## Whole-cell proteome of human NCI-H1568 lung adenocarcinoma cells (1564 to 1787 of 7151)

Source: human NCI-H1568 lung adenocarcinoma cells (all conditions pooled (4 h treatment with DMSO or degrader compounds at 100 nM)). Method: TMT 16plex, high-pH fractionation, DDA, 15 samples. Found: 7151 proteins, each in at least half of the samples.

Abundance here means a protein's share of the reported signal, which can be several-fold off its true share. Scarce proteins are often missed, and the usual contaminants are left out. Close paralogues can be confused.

| rank | gene | protein | amount (ppm) |
| --- | --- | --- | --- |
| 1564 | UBE2O | (E3-independent) E2 ubiquitin-conjugating enzyme | 180 |
| 1565 | EPB41L2 | Band 4.1-like protein 2 | 180 |
| 1566 | PRPF18 | Pre-mRNA-splicing factor 18 | 180 |
| 1567 | UBE2V1 | Ubiquitin-conjugating enzyme E2 variant 1 | 180 |
| 1568 | FAM98B | Protein FAM98B | 180 |
| 1569 | PPWD1 | Peptidylprolyl isomerase domain and WD repeat-containing protein 1 | 180 |
| 1570 | ADRM1 | Proteasomal ubiquitin receptor ADRM1 | 170 |
| 1571 | SCRN1 | Secernin-1 | 170 |
| 1572 | INTS4 | Integrator complex subunit 4 | 170 |
| 1573 | TMED4 | Transmembrane emp24 domain-containing protein 4 | 170 |
| 1574 | RRP1B | Ribosomal RNA processing protein 1 homolog B | 170 |
| 1575 | DCAF1 | DDB1- and CUL4-associated factor 1 | 170 |
| 1576 | VCPIP1 | Deubiquitinating protein VCPIP1 | 170 |
| 1577 | RAB6A | Ras-related protein Rab-6A | 170 |
| 1578 | CLTB | Clathrin light chain B | 170 |
| 1579 | SCARB2 | Lysosome membrane protein 2 | 170 |
| 1580 | ARL8B | ADP-ribosylation factor-like protein 8B | 170 |
| 1581 | PHIP | PH-interacting protein | 170 |
| 1582 | GPRC5A | Retinoic acid-induced protein 3 | 170 |
| 1583 | PPP3CA | Protein phosphatase 3 catalytic subunit alpha | 170 |
| 1584 | SRSF9 | Serine/arginine-rich splicing factor 9 | 170 |
| 1585 | RPL36 | Large ribosomal subunit protein eL36 | 170 |
| 1586 | ZNF512B | Zinc finger protein 512B | 170 |
| 1587 | VIRMA | Protein virilizer homolog | 170 |
| 1588 | POFUT1 | GDP-fucose protein O-fucosyltransferase 1 | 170 |
| 1589 | PSME2 | Proteasome activator complex subunit 2 | 170 |
| 1590 | TATDN1 | Deoxyribonuclease TATDN1 | 170 |
| 1591 | RFC1 | Replication factor C subunit 1 | 170 |
| 1592 | ITGA3 | Integrin alpha-3 | 170 |
| 1593 | LARP7 | La-related protein 7 | 170 |
| 1594 | PPCS | Phosphopantothenate--cysteine ligase | 170 |
| 1595 | DCUN1D1 | DCN1-like protein 1 | 170 |
| 1596 | BANF1 | Barrier-to-autointegration factor | 170 |
| 1597 | MAP3K20 | Mitogen-activated protein kinase kinase kinase 20 | 170 |
| 1598 | SEC13 | Protein SEC13 homolog | 170 |
| 1599 | NUP88 | Nuclear pore complex protein Nup88 | 170 |
| 1600 | RBM12B | RNA-binding protein 12B | 170 |
| 1601 | RPS5 | Small ribosomal subunit protein uS7 | 170 |
| 1602 | GSR | Glutathione reductase, mitochondrial | 170 |
| 1603 | EPHA2 | Ephrin type-A receptor 2 | 170 |
| 1604 | PPP4R1 | Serine/threonine-protein phosphatase 4 regulatory subunit 1 | 170 |
| 1605 | CSTF1 | Cleavage stimulation factor subunit 1 | 170 |
| 1606 | ERCC3 | General transcription and DNA repair factor IIH helicase/translocase subunit XPB | 170 |
| 1607 | PRRC2B | Protein PRRC2B | 170 |
| 1608 | G3BP2 | Ras GTPase-activating protein-binding protein 2 | 170 |
| 1609 | HEXB | Beta-hexosaminidase subunit beta | 170 |
| 1610 | GRHL2 | Grainyhead-like protein 2 homolog | 170 |
| 1611 | PDHA1 | Pyruvate dehydrogenase E1 component subunit alpha, somatic form, mitochondrial | 170 |
| 1612 | DDT/DDTL | D-dopachrome decarboxylase | 170 |
| 1613 | EXOC5 | Exocyst complex component 5 | 170 |
| 1614 | CARMIL1 | F-actin-uncapping protein LRRC16A | 170 |
| 1615 | PSAP | Prosaposin | 170 |
| 1616 | EHBP1 | EH domain-binding protein 1 | 170 |
| 1617 | NELFCD | Negative elongation factor C/D | 170 |
| 1618 | PACS1 | Phosphofurin acidic cluster sorting protein 1 | 170 |
| 1619 | CCZ1B/CCZ1 | Vacuolar fusion protein CCZ1 homolog B | 170 |
| 1620 | DBI | Acyl-CoA-binding protein | 170 |
| 1621 | KDM1A | Lysine-specific histone demethylase 1A | 170 |
| 1622 | CPD | Carboxypeptidase D | 170 |
| 1623 | SERPINE2 | Glia-derived nexin | 170 |
| 1624 | HSDL2 | Hydroxysteroid dehydrogenase-like protein 2 | 170 |
| 1625 | SEC24D | Protein transport protein Sec24D | 170 |
| 1626 | ZC3H11A | Zinc finger CCCH domain-containing protein 11A | 170 |
| 1627 | PPIH | Peptidyl-prolyl cis-trans isomerase H | 170 |
| 1628 | RBM22 | Pre-mRNA-splicing factor RBM22 | 170 |
| 1629 | GNPDA1 | Glucosamine-6-phosphate deaminase 1 | 170 |
| 1630 | POLR1B | DNA-directed RNA polymerase I subunit RPA2 | 170 |
| 1631 | GSTK1 | Glutathione S-transferase kappa 1 | 170 |
| 1632 | GLS | Glutaminase kidney isoform, mitochondrial | 170 |
| 1633 | PPIE | Peptidyl-prolyl cis-trans isomerase E | 170 |
| 1634 | BCAR1 | Breast cancer anti-estrogen resistance protein 1 | 170 |
| 1635 | LRATD2 | Protein LRATD2 | 170 |
| 1636 | ABI1 | Abl interactor 1 | 170 |
| 1637 | TBL3 | Transducin beta-like protein 3 | 170 |
| 1638 | RPRD1B | Regulation of nuclear pre-mRNA domain-containing protein 1B | 170 |
| 1639 | CARM1 | Histone-arginine methyltransferase CARM1 | 170 |
| 1640 | DTX3L | E3 ubiquitin-protein ligase DTX3L | 170 |
| 1641 | DNAJC2 | DnaJ homolog subfamily C member 2 | 170 |
| 1642 | CHD8 | Chromodomain-helicase-DNA-binding protein 8 | 170 |
| 1643 | PUM1 | Pumilio homolog 1 | 170 |
| 1644 | OSBPL9 | Oxysterol-binding protein-related protein 9 | 170 |
| 1645 | ZNF622 | Cytoplasmic 60S subunit biogenesis factor ZNF622 | 170 |
| 1646 | HSPBP1 | Hsp70-binding protein 1 | 170 |
| 1647 | CRKL | Crk-like protein | 170 |
| 1648 | DDX41 | Probable ATP-dependent RNA helicase DDX41 | 170 |
| 1649 | PYCR1 | Pyrroline-5-carboxylate reductase 1, mitochondrial | 170 |
| 1650 | SRP9 | Signal recognition particle 9 kDa protein | 170 |
| 1651 | KIF22 | Kinesin-like protein KIF22 | 170 |
| 1652 | TCP11L1 | T-complex protein 11-like protein 1 | 170 |
| 1653 | UTP6 | U3 small nucleolar RNA-associated protein 6 homolog | 170 |
| 1654 | GBP2 | Guanylate-binding protein 2 | 170 |
| 1655 | FHIP2A | FHF complex subunit HOOK interacting protein 2A | 170 |
| 1656 | LAD1 | Ladinin-1 | 170 |
| 1657 | RPS15 | Small ribosomal subunit protein uS19 | 170 |
| 1658 | CETN2 | Centrin-2 | 170 |
| 1659 | MIA2 | Melanoma inhibitory activity protein 2 | 170 |
| 1660 | GMDS | GDP-mannose 4,6 dehydratase | 170 |
| 1661 | JPT2 | Jupiter microtubule associated homolog 2 | 170 |
| 1662 | ALYREF | THO complex subunit 4 | 170 |
| 1663 | COG3 | Conserved oligomeric Golgi complex subunit 3 | 170 |
| 1664 | APRT | Adenine phosphoribosyltransferase | 170 |
| 1665 | DNAJC9 | DnaJ homolog subfamily C member 9 | 170 |
| 1666 | PTK2 | Focal adhesion kinase 1 | 170 |
| 1667 | YME1L1 | ATP-dependent zinc metalloprotease YME1L1 | 170 |
| 1668 | DNAJB4 | DnaJ homolog subfamily B member 4 | 170 |
| 1669 | CHERP | Calcium homeostasis endoplasmic reticulum protein | 170 |
| 1670 | VPS45 | Vacuolar protein sorting-associated protein 45 | 170 |
| 1671 | EPS8L1 | Epidermal growth factor receptor kinase substrate 8-like protein 1 | 170 |
| 1672 | NOL6 | Nucleolar protein 6 | 170 |
| 1673 | DRG2 | Developmentally-regulated GTP-binding protein 2 | 170 |
| 1674 | ITGB6 | Integrin beta-6 | 170 |
| 1675 | PRPSAP2 | Phosphoribosyl pyrophosphate synthase-associated protein 2 | 170 |
| 1676 | TRIP4 | Activating signal cointegrator 1 | 170 |
| 1677 | DCK | Deoxycytidine kinase | 170 |
| 1678 | TARS3 | Threonine--tRNA ligase 2, cytoplasmic | 160 |
| 1679 | ARID2 | AT-rich interactive domain-containing protein 2 | 160 |
| 1680 | NOC3L | Nucleolar complex protein 3 homolog | 160 |
| 1681 | LTV1 | Protein LTV1 homolog | 160 |
| 1682 | AP3M1 | AP-3 complex subunit mu-1 | 160 |
| 1683 | SNX9 | Sorting nexin-9 | 160 |
| 1684 | ATP1B1 | Sodium/potassium-transporting ATPase subunit beta-1 | 160 |
| 1685 | CTTNBP2NL | CTTNBP2 N-terminal-like protein | 160 |
| 1686 | PAPSS1 | Bifunctional 3'-phosphoadenosine 5'-phosphosulfate synthase 1 | 160 |
| 1687 | ABCF3 | ATP-binding cassette sub-family F member 3 | 160 |
| 1688 | H1-3 | Histone H1.3 | 160 |
| 1689 | ARF4 | ADP-ribosylation factor 4 | 160 |
| 1690 | CDC27 | Cell division cycle protein 27 homolog | 160 |
| 1691 | ENSA | Alpha-endosulfine | 160 |
| 1692 | CMBL | Carboxymethylenebutenolidase homolog | 160 |
| 1693 | DLG1 | Disks large homolog 1 | 160 |
| 1694 | COPE | Coatomer subunit epsilon | 160 |
| 1695 | TXNDC12 | Thioredoxin domain-containing protein 12 | 160 |
| 1696 | ZC3H18 | Zinc finger CCCH domain-containing protein 18 | 160 |
| 1697 | SLTM | SAFB-like transcription modulator | 160 |
| 1698 | ZNF326 | DBIRD complex subunit ZNF326 | 160 |
| 1699 | RPF2 | Ribosome production factor 2 homolog | 160 |
| 1700 | CPSF2 | Cleavage and polyadenylation specificity factor subunit 2 | 160 |
| 1701 | RRP1 | Ribosomal RNA processing protein 1 homolog A | 160 |
| 1702 | RPL18 | Large ribosomal subunit protein eL18 | 160 |
| 1703 | ARF6 | ADP-ribosylation factor 6 | 160 |
| 1704 | ACBD5 | Acyl-CoA-binding domain-containing protein 5 | 160 |
| 1705 | USP28 | Ubiquitin carboxyl-terminal hydrolase 28 | 160 |
| 1706 | CSNK1E | Casein kinase I isoform epsilon | 160 |
| 1707 | PDIA5 | Protein disulfide-isomerase A5 | 160 |
| 1708 | RAB18 | Ras-related protein Rab-18 | 160 |
| 1709 | FLAD1 | FAD synthase | 160 |
| 1710 | RALGAPA1 | Ral GTPase-activating protein subunit alpha-1 | 160 |
| 1711 | PCK2 | Phosphoenolpyruvate carboxykinase [GTP], mitochondrial | 160 |
| 1712 | RFC5 | Replication factor C subunit 5 | 160 |
| 1713 | EPB41L1 | Band 4.1-like protein 1 | 160 |
| 1714 | UBE2M | NEDD8-conjugating enzyme Ubc12 | 160 |
| 1715 | PPAT | Amidophosphoribosyltransferase | 160 |
| 1716 | RFC2 | Replication factor C subunit 2 | 160 |
| 1717 | KDM2A | Lysine-specific demethylase 2A | 160 |
| 1718 | PRPF38B | Pre-mRNA-splicing factor 38B | 160 |
| 1719 | NUP50 | Nuclear pore complex protein Nup50 | 160 |
| 1720 | KMT2A | Histone-lysine N-methyltransferase 2A | 160 |
| 1721 | SGPL1 | Sphingosine-1-phosphate lyase 1 | 160 |
| 1722 | RPL35A | Large ribosomal subunit protein eL33 | 160 |
| 1723 | PRKACB | cAMP-dependent protein kinase catalytic subunit beta | 160 |
| 1724 | LNPEP | Leucyl-cystinyl aminopeptidase | 160 |
| 1725 | HGS | Hepatocyte growth factor-regulated tyrosine kinase substrate | 160 |
| 1726 | ARHGAP29 | Rho GTPase-activating protein 29 | 160 |
| 1727 | ECH1 | Delta(3,5)-Delta(2,4)-dienoyl-CoA isomerase, mitochondrial | 160 |
| 1728 | OCIAD1 | OCIA domain-containing protein 1 | 160 |
| 1729 | QSOX2 | Sulfhydryl oxidase 2 | 160 |
| 1730 | ARHGAP35 | Rho GTPase-activating protein 35 | 160 |
| 1731 | SPECC1L | Cytospin-A | 160 |
| 1732 | TRIOBP | TRIO and F-actin-binding protein | 160 |
| 1733 | TXNL1 | Thioredoxin-like protein 1 | 160 |
| 1734 | TMED10 | Transmembrane emp24 domain-containing protein 10 | 160 |
| 1735 | ITPR2 | Inositol 1,4,5-trisphosphate-gated calcium channel ITPR2 | 160 |
| 1736 | PMPCA | Mitochondrial-processing peptidase subunit alpha | 160 |
| 1737 | NBAS | NBAS subunit of NRZ tethering complex | 160 |
| 1738 | EIF6 | Eukaryotic translation initiation factor 6 | 160 |
| 1739 | HTATIP2 | Protein HTATIP2 | 160 |
| 1740 | ARPC5 | Actin-related protein 2/3 complex subunit 5 | 160 |
| 1741 | PRPF4 | U4/U6 small nuclear ribonucleoprotein Prp4 | 160 |
| 1742 | ELAC2 | Zinc phosphodiesterase ELAC protein 2 | 160 |
| 1743 | STOML2 | Stomatin-like protein 2, mitochondrial | 160 |
| 1744 | JAK1 | Tyrosine-protein kinase JAK1 | 160 |
| 1745 | TSFM | Elongation factor Ts, mitochondrial | 160 |
| 1746 | UTP25 | U3 small nucleolar RNA-associated protein 25 homolog | 160 |
| 1747 | ADAM9 | Disintegrin and metalloproteinase domain-containing protein 9 | 160 |
| 1748 | THOC5 | THO complex subunit 5 | 160 |
| 1749 | TSPYL5 | Testis-specific Y-encoded-like protein 5 | 160 |
| 1750 | CHD1 | Chromodomain-helicase-DNA-binding protein 1 | 160 |
| 1751 | TBC1D15 | TBC1 domain family member 15 | 160 |
| 1752 | PSMB3 | Proteasome subunit beta type-3 | 160 |
| 1753 | NIPSNAP2 | Protein NipSnap homolog 2 | 160 |
| 1754 | NR3C1 | Glucocorticoid receptor | 160 |
| 1755 | IPO4 | Importin-4 | 160 |
| 1756 | UBASH3B | Ubiquitin-associated and SH3 domain-containing protein B | 160 |
| 1757 | LZTFL1 | Leucine zipper transcription factor-like protein 1 | 160 |
| 1758 | COX6C | Cytochrome c oxidase subunit 6C | 160 |
| 1759 | OSBPL8 | Oxysterol-binding protein-related protein 8 | 160 |
| 1760 | STAT5B/STAT5A | Signal transducer and activator of transcription 5B | 160 |
| 1761 | PGRMC2 | Membrane-associated progesterone receptor component 2 | 160 |
| 1762 | METAP2 | Methionine aminopeptidase 2 | 160 |
| 1763 | TMED9 | Transmembrane emp24 domain-containing protein 9 | 160 |
| 1764 | CHMP2B | Charged multivesicular body protein 2b | 160 |
| 1765 | VPS50 | Syndetin | 160 |
| 1766 | BRD4 | Bromodomain-containing protein 4 | 160 |
| 1767 | ATG16L1 | Autophagy-related protein 16-1 | 160 |
| 1768 | OTULIN | Ubiquitin thioesterase otulin | 160 |
| 1769 | TLE3 | Transducin-like enhancer protein 3 | 160 |
| 1770 | METTL3 | N(6)-adenosine-methyltransferase catalytic subunit METTL3 | 160 |
| 1771 | ILKAP | Integrin-linked kinase-associated serine/threonine phosphatase 2C | 160 |
| 1772 | RNF214 | RING finger protein 214 | 160 |
| 1773 | PHPT1 | 14 kDa phosphohistidine phosphatase | 160 |
| 1774 | ISOC1 | Isochorismatase domain-containing protein 1 | 160 |
| 1775 | EIF2B4 | Translation initiation factor eIF2B subunit delta | 160 |
| 1776 | MIDEAS | Mitotic deacetylase-associated SANT domain protein | 160 |
| 1777 | NNMT | Nicotinamide N-methyltransferase | 160 |
| 1778 | CSNK2B | Casein kinase II subunit beta | 160 |
| 1779 | IGSF3 | Immunoglobulin superfamily member 3 | 160 |
| 1780 | STXBP2 | Syntaxin-binding protein 2 | 160 |
| 1781 | PALS2 | Protein PALS2 | 160 |
| 1782 | RTN4 | Reticulon | 160 |
| 1783 | PC | Pyruvate carboxylase, mitochondrial | 160 |
| 1784 | PATJ | InaD-like protein | 160 |
| 1785 | ABR | Active breakpoint cluster region-related protein | 160 |
| 1786 | KRR1 | KRR1 small subunit processome component homolog | 160 |
| 1787 | CHTOP | Chromatin target of PRMT1 protein | 160 |